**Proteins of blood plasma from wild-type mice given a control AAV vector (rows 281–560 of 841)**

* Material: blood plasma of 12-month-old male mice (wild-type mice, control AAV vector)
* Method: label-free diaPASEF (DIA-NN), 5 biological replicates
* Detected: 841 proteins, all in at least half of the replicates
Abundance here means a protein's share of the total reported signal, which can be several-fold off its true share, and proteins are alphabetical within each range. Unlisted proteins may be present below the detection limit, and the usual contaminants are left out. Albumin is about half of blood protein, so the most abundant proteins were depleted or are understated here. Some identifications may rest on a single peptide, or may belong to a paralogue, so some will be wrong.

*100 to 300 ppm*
* Aldh1a1
* Angptl3
* Ass1
* Calm1/Calm2/Calm3
* Cdh1
* Ces3a
* Ctsd
* Dbi
* Egfr
* Ghr
* Glo1
* Gpx1
* Gsta3
* Hsp90b1
* Lap3
* Lcp1
* Lgals1
* Loxl1
* Mybpc2
* Nucb1
* Nudt10/Nudt11/Nudt3
* P01654, Ig kappa chain V-III region PC 2880/PC 1229
* P01674, Ig kappa chain V-III region PC 2154
* P01864, Ig gamma-2A chain C region secreted form
* Pebp1
* Plxdc2
* Psma2
* Psma3
* Psma6
* Psmb7
* S100a6
* Slc3a2
* Sord
* Timp3
* Txn
* Vat1

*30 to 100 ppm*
* Acly
* Acp1
* Acta2
* Actn3
* Actn4
* Adgre5
* Adh1
* Adh5
* Ahcy
* Akr1a1
* Akr1b1
* Akr1c6
* Akt1
* Aldh1l1
* Ampd1
* Anpep
* Antxr2
* Apoa5
* Arg1
* Arhgdia
* Asl
* Atp5f1a
* Atp7b
* B4galnt1
* B4galt1
* Bglap3/Bglap/Bglap2
* Bhmt
* Blmh
* Bpgm
* Bpifa2
* Calr
* Cat
* Ccl8
* Cd44
* Cd93
* Cela2a
* Ces2c
* Cfd
* Chga
* Chil3
* Ckb
* Clec11a
* Col12a1
* Col1a2
* Col3a1
* Colec10
* Copg1
* Cox6c
* Cpa1
* Cps1
* Crisp1
* Cstb
* Ctbs
* Ctsa
* Dcn
* Dkk3
* Dpep2
* Dsg2
* Dstn
* Dzank1
* Eef2
* Efemp1
* Eif5a
* Eno1
* Enpp2
* Ep400
* Esd
* Extl2
* Fabp5
* Fam20c
* Fap
* Fasn
* Fbln5
* Fgl1
* Fhl1
* Fuca1
* Ganab
* Gdi2
* Ggh
* Gnmt
* Gnptg
* Gp5
* Gpd1
* Grn
* Gsto1
* Guca2b
* H2-D1
* H4c1
* H6pd
* Hadha
* Hbb-bh1
* Hexb
* Hint1
* Hnrnpa2b1
* Hnrnph1
* Hpd
* Hsp90aa1
* Hsp90ab1
* Hspa4
* Hspb1
* Icam2
* Icoslg
* Igf1
* Igfbp2
* Igh-VJ558
* Ighv1-61
* Iglc3
* Il18bp
* Il1r2
* Il6st
* Krt7
* Krtdap
* Lamp2
* Lgals3
* Lman2
* Lrp1
* Ltf
* Lyve1
* Lyz2
* Man2a1
* Mat1a
* Mertk
* Minpp1
* Mmp19
* Mmp2
* Mrc1
* Msn
* Mstn
* Mthfd1
* Mug2
* Mup17
* Myh1
* Myl6
* Naaladl1
* Naca
* Napsa
* Ncam2
* Nid1
* Nipsnap2
* Nme1
* Nrp1
* Olfm1
* P01630, Ig kappa chain V-II region 7S34.1
* P01664, Ig kappa chain V-III region CBPC 101
* P01675, Ig kappa chain V-VI region XRPC 44
* P01741, Ig heavy chain V region
* P01750, Ig heavy chain V region 102
* P01787, Ig heavy chain V regions TEPC 15/S107/HPCM1/HPCM2/HPCM3
* P01843, Ig lambda-1 chain C region
* P03977, Ig kappa chain V-III region 50S10.1
* P04945, Ig kappa chain V-VI region NQ2-6.1
* P18525, Ig heavy chain V region 5-84
* P4hb
* P84750, Ig kappa chain V region Mem5
* Park7
* Pdgfra
* Pecam1
* Pgam1
* Pgd
* Pgm1
* Plod1
* Pnliprp1
* Pnp
* Ppic
* Prap1
* Prg4
* Psmb1
* Psmb10
* Psmb2
* Psmb3
* Psmb5
* Psmb6
* Psmb8
* Rab8a/Rab10/Rab8b/…
* Ran
* Rap1a/Rap1b
* Rarres2
* Rdx
* Retnla
* Rtn2
* S100a9
* Selenbp1
* Sell
* Serpina1c
* Serpina3c
* Serpinb1a
* Slc4a1
* Srl
* Tagln2
* Taldo1
* Tgfbi
* Timp2
* Tkt
* Tnc
* Trap1
* Treml1
* Ttn
* Tuba1a
* Tuba4a
* Tubb5
* Txndc17
* Uba1
* Ube2v1/Ube2v2
* Ugp2
* Umod
* Vasn
* Vcl
* Vcp
* Vwf
* Wdr1
* Ywhae
* Ywhag
* Znf318

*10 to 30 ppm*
* Angptl6
* Arf3/Arf1
* B3GNT2
* Cdh13
* Cdkn2aip
* Col18a1
* Dag1
* Dmkn
* Gclm
* Gip
* Gsta4
* Gstz1
* Hyal1
* Il2rg
* Lamp1
* Lpl
* Mdh2
* Npff
* Oit3
* P01662, Ig kappa chain V-III region ABPC 22/PC 9245
* Pcdh12
* Pdia3
* Pmel
* Pnlip
* Prdx4
* Prdx5
* Ptms
* Qdpr
* Reg1
* Xdh
* Ywhab